Title: Mus musculus Ar, Androgen receptor

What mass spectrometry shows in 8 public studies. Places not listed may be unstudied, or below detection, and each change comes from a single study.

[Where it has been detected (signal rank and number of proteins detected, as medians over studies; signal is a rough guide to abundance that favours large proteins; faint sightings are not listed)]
• ovary  no. 4100 of 7900 (1 study)
• testis  no. 5000 of 8900 (2 studies, 4400 to 5500)
• glomeruli  no. 6500 of 9700 (1 study)
• kidney  no. 6900 of 11000 (1 study)

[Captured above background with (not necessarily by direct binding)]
• ovaries of adult mice, chromatin pull-downs; Foxl2 ChIP-SICAP vs no-antibody control: quantified only in Foxl2 ChIP (n=2)

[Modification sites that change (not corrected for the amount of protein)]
• S630 phosphorylation (P19091): hippocampus of adult male C57BL/6N mice; pilocarpine-induced status epilepticus vs mock treatment, both 4 h after, diazepam given to both: 1.5x higher (n=4)
• S630 phosphorylation (P19091): quiescent primary lung fibroblasts from mice, grown to confluence in culture; 450 mOsm/l medium vs 350 mOsm/l control, both at 37 °C: 1.4x higher (n=2)
• S75 phosphorylation (P19091): hippocampus of adult male C57BL/6N mice; pilocarpine-induced status epilepticus vs mock treatment, both 24 h after, diazepam given to both: 1.4x lower (n=4)